Protein content of human cybrid cells carrying mitochondrial DNA from cognitively healthy people (1 to 366 of 4763)

Cybrids are made by fusing a cultured cell line that has been stripped of its own mitochondrial DNA with mitochondria-bearing material from a donor. Every cybrid therefore shares the same nuclear genome but carries the donor's mitochondrial DNA. This sample covers unenriched whole-cell lysates of cybrids whose mitochondria came from cognitively healthy controls. The study uses them as the reference against cybrids from people with Alzheimer's disease or mild cognitive impairment.

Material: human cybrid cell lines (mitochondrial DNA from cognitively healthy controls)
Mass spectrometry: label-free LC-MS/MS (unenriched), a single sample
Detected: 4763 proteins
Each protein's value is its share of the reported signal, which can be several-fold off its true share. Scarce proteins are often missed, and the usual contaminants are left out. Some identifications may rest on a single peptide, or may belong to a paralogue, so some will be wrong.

H4C1 (Histone H4): 4.9%; H2AC18 (Histone H2A type 2-A): 4.8%; H2BC15 (Histone H2B): 3.8%; H3C1 (Histone H3.1): 2.1%; TUBB (Tubulin beta chain): 1.7%; GAPDH (Glyceraldehyde-3-phosphate dehydrogenase): 1.4%; HSP90AB1 (Heat shock protein HSP 90-beta): 1.3%; H1-2 (Histone H1.2): 1.1%; TUBA1B (Tubulin alpha-1B chain): 1.1%; HNRNPA2B1 (Heterogeneous nuclear ribonucleoproteins A2/B1): 0.99%; CALM2 (Calmodulin 2): 0.99%; PKM (Pyruvate kinase): 0.93%; EEF1A1 (Elongation factor 1-alpha 1): 0.92%; HSPD1 (60 kDa heat shock protein, mitochondrial): 0.89%; HSPA8 (Heat shock cognate 71 kDa protein): 0.89%; EEF2 (Elongation factor 2): 0.89%; YWHAE (14-3-3 protein epsilon): 0.74%; NME1-NME2 (Nucleoside diphosphate kinase): 0.67%; SLC25A5 (ADP/ATP translocase 2): 0.65%; VIM (Vimentin): 0.63%; HSPA5 (Endoplasmic reticulum chaperone BiP): 0.55%; LDHB (L-lactate dehydrogenase): 0.53%; ENO1 (Alpha-enolase): 0.51%; STMN1 (Stathmin): 0.5%; HSP90AA1 (Heat shock protein HSP 90-alpha): 0.5%; HNRNPK (Heterogeneous nuclear ribonucleoprotein K): 0.49%.
HSPE1 (10 kDa heat shock protein, mitochondrial): 0.48%; UCHL1 (Ubiquitin carboxyl-terminal hydrolase isozyme L1): 0.47%; HNRNPU (Heterogeneous nuclear ribonucleoprotein U): 0.46%; FASN (Fatty acid synthase): 0.45%; MIF (Macrophage migration inhibitory factor): 0.43%; HMGB1 (High mobility group protein B1): 0.42%; MDH2 (Malate dehydrogenase, mitochondrial): 0.41%; HSP90B1 (Heat shock protein 90 beta family member 1): 0.39%; HNRNPD (Heterogeneous nuclear ribonucleoprotein D0): 0.38%; RPS3 (Small ribosomal subunit protein uS3): 0.37%; NCL (Nucleolin): 0.36%; LGALS1 (Galectin-1): 0.34%; STIP1 (Stress-induced-phosphoprotein 1): 0.33%; SFPQ (Splicing factor proline and glutamine rich): 0.33%; H1-5 (Histone H1.5): 0.32%; AKR1B1 (Aldo-keto reductase family 1 member B1): 0.32%; RPS25 (Small ribosomal subunit protein eS25): 0.31%; HNRNPM (Heterogeneous nuclear ribonucleoprotein M): 0.31%; KPNB1 (Importin subunit beta-1): 0.31%; EIF5A (Eukaryotic translation initiation factor 5A): 0.31%; PRKDC (DNA-dependent protein kinase catalytic subunit): 0.29%; YWHAZ (14-3-3 protein zeta/delta): 0.28%; TPI1 (Triosephosphate isomerase): 0.28%; P4HB (Protein disulfide-isomerase): 0.27%; YWHAG (14-3-3 protein gamma): 0.27%; TPM3 (Tropomyosin 3): 0.27%.
CCT2 (T-complex protein 1 subunit beta): 0.26%; RPL6 (Large ribosomal subunit protein eL6): 0.26%; PRDX2 (Peroxiredoxin-2): 0.26%; RPS18 (Small ribosomal subunit protein uS13): 0.26%; HNRNPA1 (Heterogeneous nuclear ribonucleoprotein A1): 0.26%; NPM1 (Nucleophosmin): 0.25%; SPTAN1 (Spectrin alpha chain, non-erythrocytic 1): 0.25%; PDIA3 (Protein disulfide-isomerase A3): 0.25%; ATP5F1B (ATP synthase F(1) complex subunit beta, mitochondrial): 0.25%; FSCN1 (Fascin): 0.25%; PFN1 (Profilin-1): 0.25%; NASP (Nuclear autoantigenic sperm protein): 0.25%; SYNCRIP (Heterogeneous nuclear ribonucleoprotein Q): 0.24%; FLNA (Filamin-A): 0.24%; CCT8 (T-complex protein 1 subunit theta): 0.24%; FUBP1 (Far upstream element-binding protein 1): 0.24%; DYNC1H1 (Dynein cytoplasmic 1 heavy chain 1): 0.23%; DDX5 (Probable ATP-dependent RNA helicase DDX5): 0.23%; CFL1 (Cofilin 1): 0.23%; VGF (Neurosecretory protein VGF): 0.23%; LDHA (L-lactate dehydrogenase A chain): 0.23%; TRIM28 (Transcription intermediary factor 1-beta): 0.22%; RPL4 (Large ribosomal subunit protein uL4): 0.22%; H2AC21 (Histone H2A type 2-B): 0.22%; DHX9 (ATP-dependent RNA helicase A): 0.22%; RPS19 (Small ribosomal subunit protein eS19): 0.22%.
RAN (GTP-binding nuclear protein Ran): 0.21%; RPS2 (Small ribosomal subunit protein uS5): 0.21%; PGK1 (Phosphoglycerate kinase 1): 0.21%; TCP1 (T-complex protein 1 subunit alpha): 0.21%; FUS (RNA-binding protein FUS): 0.21%; ILF3 (Interleukin enhancer-binding factor 3): 0.21%; CLTC (Clathrin heavy chain): 0.2%; RPLP2 (Large ribosomal subunit protein P2): 0.2%; HSPB1 (Heat shock protein beta-1): 0.19%; PABPC1 (Polyadenylate-binding protein 1): 0.19%; RPL7A (Large ribosomal subunit protein eL8): 0.19%; PARP1 (Poly [ADP-ribose] polymerase 1): 0.19%; PHB2 (Prohibitin-2): 0.19%; AHCY (Adenosylhomocysteinase): 0.19%; RPL10A (Large ribosomal subunit protein uL1): 0.18%; EIF4A1 (Eukaryotic initiation factor 4A-I): 0.18%; MYH10 (Myosin-10): 0.18%; RPL3 (Large ribosomal subunit protein uL3): 0.18%; PPIB (Peptidyl-prolyl cis-trans isomerase B): 0.18%; RPS9 (Small ribosomal subunit protein uS4): 0.18%; RBMX (RNA-binding motif protein, X chromosome): 0.17%; RPSA (40S ribosomal protein SA): 0.17%; LMNA (Lamin A/C): 0.17%; HSPA9 (Stress-70 protein, mitochondrial): 0.17%; KHSRP (KH-type splicing regulatory protein): 0.17%; RPS11 (Small ribosomal subunit protein uS17): 0.17%.
PAICS (Bifunctional phosphoribosylaminoimidazole carboxylase/phosphoribosylaminoimidazole succinocarboxamide synthetase): 0.17%; RPS3A (Small ribosomal subunit protein eS1): 0.17%; MAP1B (Microtubule-associated protein 1B): 0.16%; ALDOA (Fructose-bisphosphate aldolase A): 0.16%; HMGB2 (High mobility group protein B2): 0.16%; HNRNPC (Heterogeneous nuclear ribonucleoprotein C): 0.16%; TUFM (Elongation factor Tu, mitochondrial): 0.16%; RPS4X (Small ribosomal subunit protein eS4, X isoform): 0.16%; RPS16 (Small ribosomal subunit protein uS9): 0.16%; YWHAQ (14-3-3 protein theta): 0.16%; ATP5F1A (ATP synthase F(1) complex subunit alpha, mitochondrial): 0.16%; PRDX6 (Peroxiredoxin-6): 0.15%; PARK7 (Parkinson disease protein 7): 0.15%; PDIA4 (Protein disulfide-isomerase A4): 0.15%; VDAC1 (Non-selective voltage-gated ion channel VDAC1): 0.15%; PDIA6 (Protein disulfide-isomerase A6): 0.14%; ALYREF (Aly/REF export factor): 0.14%; HNRNPH1 (Heterogeneous nuclear ribonucleoprotein H1): 0.14%; GANAB (Neutral alpha-glucosidase AB): 0.14%; CCT3 (T-complex protein 1 subunit gamma): 0.14%; TPM4 (Tropomyosin alpha-4 chain): 0.14%; H1-0 (Histone H1.0): 0.14%; MYL6 (Myosin light chain 6): 0.14%; CCT6A (T-complex protein 1 subunit zeta): 0.14%; RPL23A (Large ribosomal subunit protein uL23): 0.14%; H2AZ1 (Histone H2A.Z): 0.14%.
H3BN98 (40S ribosomal protein S15a): 0.14%; RPL27 (Large ribosomal subunit protein eL27): 0.14%; SRSF1 (Serine/arginine-rich splicing factor 1): 0.14%; CKB (Creatine kinase B-type): 0.13%; SNRPB (Small nuclear ribonucleoprotein-associated proteins B and B'): 0.13%; DPYSL2 (Dihydropyrimidinase like 2): 0.13%; PPP2R1A (Protein phosphatase 2 scaffold subunit Aalpha): 0.13%; NUMA1 (Nuclear mitotic apparatus protein 1): 0.13%; HNRNPL (Heterogeneous nuclear ribonucleoprotein L): 0.13%; CCT4 (T-complex protein 1 subunit delta): 0.13%; GART (Trifunctional purine biosynthetic protein adenosine-3): 0.13%; TLN1 (Talin-1): 0.12%; GDI2 (Rab GDP dissociation inhibitor beta): 0.12%; CALR (Calreticulin): 0.12%; H2BC17 (Histone H2B type 1-O): 0.12%; RPL13 (Large ribosomal subunit protein eL13): 0.12%; LRPPRC (Leucine rich pentatricopeptide repeat containing): 0.12%; CCT5 (T-complex protein 1 subunit epsilon): 0.12%; RPS5 (Small ribosomal subunit protein uS7): 0.12%; DDX39B (Spliceosome RNA helicase DDX39B): 0.12%; NONO (Non-POU domain containing octamer binding): 0.12%; UBA1 (Ubiquitin-like modifier-activating enzyme 1): 0.12%; HNRNPA3 (Heterogeneous nuclear ribonucleoprotein A3): 0.12%; MARCKS (Myristoylated alanine-rich C-kinase substrate): 0.12%; PA2G4 (Proliferation-associated protein 2G4): 0.12%; CCT7 (T-complex protein 1 subunit eta): 0.12%.
TKT (Transketolase): 0.11%; VCP (Transitional endoplasmic reticulum ATPase): 0.11%; KHDRBS1 (KH domain-containing, RNA-binding, signal transduction-associated protein 1): 0.11%; TBCA (Tubulin-specific chaperone A): 0.11%; ANXA2 (Annexin): 0.11%; PTBP1 (Polypyrimidine tract-binding protein 1): 0.11%; COX4I1 (Cytochrome c oxidase subunit 4 isoform 1, mitochondrial): 0.11%; PGAM1 (Phosphoglycerate mutase 1): 0.11%; PRKCSH (Glucosidase 2 subunit beta): 0.11%; RPL15 (Large ribosomal subunit protein eL15): 0.11%; SRI (Sorcin): 0.11%; H3BNC9 (40S ribosomal protein S17): 0.11%; COX5A (Cytochrome c oxidase subunit 5A, mitochondrial): 0.11%; HSPH1 (Heat shock protein 105 kDa): 0.11%; ANP32A (Acidic leucine-rich nuclear phosphoprotein 32 family member A): 0.11%; DDX21 (Nucleolar RNA helicase 2): 0.11%; UBE2N (Ubiquitin-conjugating enzyme E2 N): 0.11%; INA (Alpha-internexin): 0.1%; PHB1 (Prohibitin 1): 0.1%; RANBP1 (Ran-specific GTPase-activating protein): 0.1%; HSPA1B (Heat shock 70 kDa protein 1B): 0.1%; RALY (RNA-binding protein Raly): 0.1%; PEBP1 (Phosphatidylethanolamine-binding protein 1): 0.1%; CDK1 (Cell division cycle 2, G1 to S and G2 to M, isoform CRA_a): 0.1%; PRPS1 (Ribose-phosphate pyrophosphokinase): 0.1%; SND1 (Staphylococcal nuclease domain-containing protein 1): 0.1%.
DBH (Dopamine beta-hydroxylase): 0.1%; ACLY (ATP-citrate synthase): 0.1%; RPL10 (Large ribosomal subunit protein uL16): 0.099%; SNRPD2 (Small nuclear ribonucleoprotein Sm D2): 0.099%; RPL7 (Large ribosomal subunit protein uL30): 0.099%; RPS12 (Small ribosomal subunit protein eS12): 0.099%; SPTBN1 (Spectrin beta chain, non-erythrocytic 1): 0.098%; ACTN4 (Alpha-actinin-4): 0.097%; RPL23 (Large ribosomal subunit protein uL14): 0.097%; TAGLN2 (Transgelin-2): 0.097%; PCNA (Proliferating cell nuclear antigen): 0.096%; MACROH2A1 (Core histone macro-H2A.1): 0.096%; RPS13 (Small ribosomal subunit protein uS15): 0.096%; LRRC59 (Leucine-rich repeat-containing protein 59): 0.096%; RPL36 (Large ribosomal subunit protein eL36): 0.095%; RPS7 (Small ribosomal subunit protein eS7): 0.094%; PRDX5 (Peroxiredoxin-5, mitochondrial): 0.094%; RBBP4 (Histone-binding protein RBBP4): 0.094%; RBP1 (Retinol binding protein 1): 0.094%; SRSF7 (Serine/arginine-rich splicing factor 7): 0.093%; DBN1 (Drebrin): 0.093%; RPL35 (Large ribosomal subunit protein uL29): 0.093%; S100A11 (Protein S100-A11): 0.092%; HSPA4 (Heat shock 70 kDa protein 4): 0.091%; SNRNP200 (U5 small nuclear ribonucleoprotein 200 kDa helicase): 0.091%; NES (Nestin): 0.091%.
TCOF1 (Treacle ribosome biogenesis factor 1): 0.09%; CAND1 (Cullin-associated NEDD8-dissociated protein 1): 0.09%; DUT (Deoxyuridine 5'-triphosphate nucleotidohydrolase, mitochondrial): 0.089%; COX5B (Cytochrome c oxidase subunit 5B, mitochondrial): 0.088%; XRCC6 (X-ray repair cross-complementing protein 6): 0.088%; RPS10-NUDT3 (diphosphoinositol-polyphosphate diphosphatase): 0.088%; RPL27A (Large ribosomal subunit protein uL15): 0.088%; EEF1B2 (Elongation factor 1-beta): 0.087%; FEN1 (Flap endonuclease 1): 0.087%; GTF2I (General transcription factor IIi): 0.087%; LMNB1 (Lamin-B1): 0.087%; SSB (Lupus La protein): 0.085%; TPR (Nucleoprotein TPR): 0.084%; FABP5 (Fatty acid-binding protein 5): 0.083%; RPS20 (Small ribosomal subunit protein uS10): 0.083%; RPL24 (Large ribosomal subunit protein eL24): 0.083%; ANP32B (Acidic leucine-rich nuclear phosphoprotein 32 family member B): 0.082%; SNRPGP15 (Putative small nuclear ribonucleoprotein G-like protein 15): 0.082%; DLST (Dihydrolipoyllysine-residue succinyltransferase component of 2-oxoglutarate dehydrogenase complex, mitochondrial): 0.082%; GLO1 (Lactoylglutathione lyase): 0.082%; SRP9 (Signal recognition particle 9 kDa protein): 0.082%; PCBP1 (Poly(rC)-binding protein 1): 0.08%; HYOU1 (Hypoxia up-regulated 1): 0.08%; RPS21 (Small ribosomal subunit protein eS21): 0.08%; RPL5 (Large ribosomal subunit protein uL18): 0.08%; MATR3 (Matrin 3): 0.079%.
IDH2 (Isocitrate dehydrogenase [NADP], mitochondrial): 0.079%; GPI (Glucose-6-phosphate isomerase): 0.078%; CALU (Calumenin): 0.078%; XRCC5 (X-ray repair cross-complementing protein 5): 0.078%; SNRPA (U1 small nuclear ribonucleoprotein A): 0.078%; GOT2 (Aspartate aminotransferase, mitochondrial): 0.077%; EPRS1 (Bifunctional glutamate/proline--tRNA ligase): 0.077%; RPL17-C18orf32 (60S ribosomal protein L17): 0.076%; TUBB3 (Tubulin beta-3 chain): 0.076%; DPYSL3 (Dihydropyrimidinase-related protein 3): 0.076%; MYH9 (Myosin heavy chain 9): 0.075%; HADHB (Trifunctional enzyme subunit beta, mitochondrial): 0.075%; VDAC2 (Non-selective voltage-gated ion channel VDAC2): 0.075%; VCL (Vinculin): 0.075%; TMPO (Lamina-associated polypeptide 2, isoforms beta/gamma): 0.075%; NPEPPS (Puromycin-sensitive aminopeptidase): 0.074%; EEF1G (Elongation factor 1-gamma): 0.074%; SRSF3 (Serine/arginine-rich splicing factor 3): 0.073%; SRSF2 (Serine/arginine-rich splicing factor 2): 0.073%; LUC7L2 (Putative RNA-binding protein Luc7-like 2): 0.073%; COX6C (Cytochrome c oxidase subunit 6C): 0.073%; MYL12A (Myosin light chain 12A): 0.072%; UBAP2L (Ubiquitin-associated protein 2-like): 0.072%; PGD (6-phosphogluconate dehydrogenase, decarboxylating): 0.072%; MCM3 (DNA replication licensing factor MCM3): 0.071%; PTMS (Parathymosin): 0.071%.
SUMO2 (Small ubiquitin-related modifier 2): 0.071%; RARS1 (Arginine--tRNA ligase, cytoplasmic): 0.071%; PSAP (Prosaposin): 0.07%; NUTF2 (Nuclear transport factor 2): 0.069%; RUVBL1 (RuvB-like 1): 0.069%; PRPF8 (Pre-mRNA-processing-splicing factor 8): 0.069%; SF3B2 (Splicing factor 3B subunit 2): 0.069%; SEPTIN9 (Septin-9): 0.069%; SLIRP (SRA stem-loop-interacting RNA-binding protein, mitochondrial): 0.069%; RPL31 (60S ribosomal protein L31): 0.069%; SERBP1 (SERPINE1 mRNA-binding protein 1): 0.068%; EEF1D (Eukaryotic translation elongation factor 1 delta): 0.068%; RPL8 (Large ribosomal subunit protein uL2): 0.068%; NME1 (Nucleoside diphosphate kinase A): 0.068%; BCAP31 (B-cell receptor-associated protein 31): 0.068%; CEP170 (Centrosomal protein of 170 kDa): 0.067%; SSBP1 (Single-stranded DNA-binding protein, mitochondrial): 0.066%; DPYSL5 (Dihydropyrimidinase-related protein 5): 0.066%; IPO5 (Importin-5): 0.065%; MCM4 (DNA replication licensing factor MCM4): 0.065%; PSIP1 (PC4 and SFRS1-interacting protein): 0.064%; KTN1 (Kinectin): 0.064%; IGF2BP3 (Insulin-like growth factor 2 mRNA-binding protein 3): 0.064%; MSH2 (DNA mismatch repair protein Msh2): 0.063%; RPS6 (Small ribosomal subunit protein eS6): 0.063%; TMA7 (Translation machinery-associated protein 7): 0.062%.
EIF3A (Eukaryotic translation initiation factor 3 subunit A): 0.062%; PDAP1 (28 kDa heat- and acid-stable phosphoprotein): 0.062%; SET (SET nuclear proto-oncogene): 0.062%; RHOA (Transforming protein RhoA): 0.062%; DDX3X (RNA helicase): 0.061%; RPLP0 (Large ribosomal subunit protein uL10): 0.061%; PPA1 (Inorganic pyrophosphatase): 0.061%; SNRPD3 (Small nuclear ribonucleoprotein Sm D3): 0.06%; DARS1 (Aspartate--tRNA ligase, cytoplasmic): 0.06%; CNN3 (Calponin-3): 0.06%; RPS29 (Small ribosomal subunit protein uS14): 0.059%; SF3B1 (Splicing factor 3B subunit 1): 0.059%; MDH1 (Malate dehydrogenase): 0.058%; HNRNPDL (Heterogeneous nuclear ribonucleoprotein D-like): 0.057%; CACYBP (Calcyclin-binding protein): 0.057%; CTTN (Src substrate cortactin): 0.057%; IMPDH (Inosine-5'-monophosphate dehydrogenase): 0.057%; YBX1 (Y-box-binding protein 1): 0.057%; H2AX (Histone H2AX): 0.057%; H0YHG0 (DnaJ homolog subfamily C member 14): 0.057%; CS (Citrate synthase, mitochondrial): 0.057%; KIF5B (Kinesin-1 heavy chain): 0.057%; CAP1 (Adenylyl cyclase-associated protein 1): 0.056%; CANX (Calnexin): 0.056%; RTL1 (Retrotransposon-like protein 1): 0.056%; PFDN6 (Prefoldin subunit 6): 0.056%.
CRABP2 (Cellular retinoic acid-binding protein 2): 0.056%; FKBP4 (Peptidyl-prolyl cis-trans isomerase FKBP4): 0.056%; CLTA (Clathrin light chain): 0.056%; PFDN2 (Prefoldin subunit 2): 0.055%; EIF4B (Eukaryotic translation initiation factor 4B): 0.055%; RUVBL2 (RuvB-like 2): 0.055%; GARS1 (Glycine--tRNA ligase): 0.055%; SRRM2 (Serine/arginine repetitive matrix protein 2): 0.055%; CAD (Multifunctional protein CAD): 0.054%; SHMT2 (Serine hydroxymethyltransferase, mitochondrial): 0.054%; THRAP3 (Thyroid hormone receptor-associated protein 3): 0.054%; RPL14 (Large ribosomal subunit protein eL14): 0.054%; SUPT16H (FACT complex subunit SPT16): 0.053%; HDGF (Hepatoma-derived growth factor): 0.053%; HADHA (enoyl-CoA hydratase): 0.053%; TNPO1 (Transportin-1): 0.053%; SEPTIN7 (Septin): 0.052%; RAB7A (Ras-related protein Rab-7a): 0.052%; DDB1 (DNA damage-binding protein 1): 0.052%; HINT1 (Adenosine 5'-monophosphoramidase HINT1): 0.052%; PPP1CA (Serine/threonine-protein phosphatase PP1-alpha catalytic subunit): 0.052%; BZW1 (eIF5-mimic protein 2): 0.052%; LARS1 (Leucine--tRNA ligase, cytoplasmic): 0.052%; DCTN2 (Dynactin subunit 2): 0.051%; UBE2V2 (Ubiquitin conjugating enzyme E2 V2): 0.051%; RCC2 (Protein RCC2): 0.051%.
AGAP2 (Arf-GAP with GTPase, ANK repeat and PH domain-containing protein 2): 0.051%; TCEA1 (Transcription elongation factor): 0.051%; NUDC (Nuclear migration protein nudC): 0.051%; SMARCA5 (SWI/SNF-related matrix-associated actin-dependent regulator of chromatin subfamily A member 5): 0.051%; NOP56 (Nucleolar protein 56): 0.051%; RPS14 (Small ribosomal subunit protein uS11): 0.051%; RPL26 (Large ribosomal subunit protein uL24): 0.051%; MAP4 (Microtubule-associated protein): 0.05%; EIF4G1 (Eukaryotic translation initiation factor 4 gamma 1): 0.05%; ST13 (Hsc70-interacting protein): 0.05%; ATP2A2 (Sarcoplasmic/endoplasmic reticulum calcium ATPase 2): 0.05%; CSE1L (Exportin-2): 0.05%; PTMA (Prothymosin alpha): 0.049%; RPN1 (Dolichyl-diphosphooligosaccharide--protein glycosyltransferase subunit 1): 0.049%; RPL19 (Ribosomal protein L19): 0.049%; ATIC (Bifunctional purine biosynthesis protein ATIC): 0.049%; RAD23B (UV excision repair protein RAD23 homolog B): 0.048%; PHGDH (D-3-phosphoglycerate dehydrogenase): 0.048%; SLC25A13 (Electrogenic aspartate/glutamate antiporter SLC25A13, mitochondrial): 0.048%; ATP5F1D (ATP synthase F(1) complex subunit delta, mitochondrial): 0.048%; GCN1 (Stalled ribosome sensor GCN1): 0.048%; RPL12 (Large ribosomal subunit protein uL11): 0.048%; CDC5L (Cell division cycle 5-like protein): 0.047%; RBM8A (RNA-binding protein 8A): 0.047%; EIF3C (Eukaryotic translation initiation factor 3 subunit C): 0.047%; SF3A1 (Splicing factor 3A subunit 1): 0.047%.
TXNDC17 (Thioredoxin domain-containing protein 17): 0.047%; IRGQ (Immunity-related GTPase family Q protein): 0.047%.

Core histones, tubulins, glycolytic enzymes such as GAPDH and pyruvate kinase, and cytosolic chaperones lead the list, as expected for a whole-cell extract. Mitochondrial proteins are well represented near the top, including the HSP60/HSP10 chaperonin pair, ADP/ATP translocase 2 and mitochondrial malate dehydrogenase. The neuronal-enriched proteins UCHL1 and stathmin also rank highly.